## Staphylococcus aureus proteins captured by a chloro-substituted pyridoxal cofactor-trap probe (10 µM) versus DMSO

Pyridoxal kinases phosphorylate pyridoxal to give pyridoxal 5'-phosphate. In some, a cysteine in a mobile lid forms a hemithioacetal with the substrate aldehyde and is needed for catalysis. The probe is a pyridoxal analogue with an electrophile that can trap such cysteines covalently and an alkyne handle for click chemistry. S. aureus USA300 cells in PBS were treated with probe or DMSO, lysed, clicked to biotin-azide and enriched on avidin.

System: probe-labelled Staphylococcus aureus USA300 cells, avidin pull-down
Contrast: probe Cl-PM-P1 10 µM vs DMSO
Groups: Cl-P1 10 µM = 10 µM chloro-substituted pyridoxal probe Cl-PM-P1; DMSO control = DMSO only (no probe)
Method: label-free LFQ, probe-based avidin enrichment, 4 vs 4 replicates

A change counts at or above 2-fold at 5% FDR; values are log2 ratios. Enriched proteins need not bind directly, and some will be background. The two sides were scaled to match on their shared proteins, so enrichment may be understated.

Of 730 proteins compared, 35 were enriched.

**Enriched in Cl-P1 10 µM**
SAUSA300_1890 (Staphopain A) — +8.2, 4/4 agree
SAUSA300_0789 (Putative thioredoxin) — +7.2, 4/4 agree
SAUSA300_1909 (Thioredoxin family protein) — +6.3, 4/4 agree
SAUSA300_0093 (Transcriptional regulator, LysR family domain protein) — +5.2, 4/4 agree
SAUSA300_1905 (Peptidase C45 hydrolase domain-containing protein) — +5.1, 4/4 agree
ssaA (Secretory antigen SsaA) — +4.8, 4/4 agree
trxA (Thioredoxin) — +4.3, 4/4 agree
guaB (Inosine-5'-monophosphate dehydrogenase) — +4.1, 4/4 agree
SAUSA300_2093 (DUF393 domain-containing protein) — +3.7, 4/4 agree
thiD (pyridoxal kinase) — +3.6, 4/4 agree
sle1 (N-acetylmuramoyl-L-alanine amidase sle1) — +2.7, 4/4 agree
SAUSA300_2100 (Lytic regulatory protein) — +2.6, 4/4 agree
lipA (Lipoyl synthase) — +2.5, 4/4 agree
queF (NADPH-dependent 7-cyano-7-deazaguanine reductase) — +2.4, 4/4 agree
SAUSA300_2213 (AcrB/AcrD/AcrF family protein) — +2.3, 4/4 agree
queH (Epoxyqueuosine reductase QueH) — +2.0, 4/4 agree
scdA (Iron-sulfur cluster repair protein ScdA) — +1.8, 4/4 agree
mcsB (Protein-arginine kinase) — +1.8, 4/4 agree
SAUSA300_1987 (Hydrolase, carbon-nitrogen family) — +1.6, 4/4 agree
lipM (Octanoyltransferase LipM) — +1.6, 4/4 agree
rplE (Large ribosomal subunit protein uL5) — +1.5, 4/4 agree
emp (Extracellular matrix protein-binding protein emp) — +1.5, 4/4 agree
ahpF (Alkyl hydroperoxide reductase subunit F) — +1.4, 4/4 agree
rpsH (Small ribosomal subunit protein uS8) — +1.3, 4/4 agree
SAUSA300_1690 (Putative thioredoxin) — +1.3, 4/4 agree
SAUSA300_2631 (Putative N-acetyltransferase) — +1.2, 4/4 agree
trpS (Tryptophan--tRNA ligase) — +1.2, 3/3 agree
recA (Protein RecA) — +1.2, 4/4 agree
manA (Mannose-6-phosphate isomerase) — +1.1, 3/3 agree
SAUSA300_0839 (NIF system FeS cluster assembly NifU C-terminal domain-containing protein) — +1.1, 4/4 agree
hemG (Coproporphyrinogen III oxidase) — +1.0, 4/4 agree

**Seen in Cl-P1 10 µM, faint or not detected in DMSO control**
SAUSA300_2503 (Secretory antigen SsaA) — 4/4 replicates
pcp (Pyrrolidone-carboxylate peptidase) — 4/4 replicates
SAUSA300_2579 (N-acetylmuramoyl-L-alanine amidase domain protein) — 4/4 replicates
SAUSA300_2474 (Thioredoxin domain-containing protein) — 4/4 replicates

Many of the enriched proteins act through reactive cysteines: staphopain A, several thioredoxins, the peroxide reductase AhpF and the nitrile reductase QueF. The pyridoxal kinase ThiD is clearly enriched. At 10 µM the probe also captures a broad set of cysteine-containing proteins, so not every hit is a pyridoxal-binding enzyme.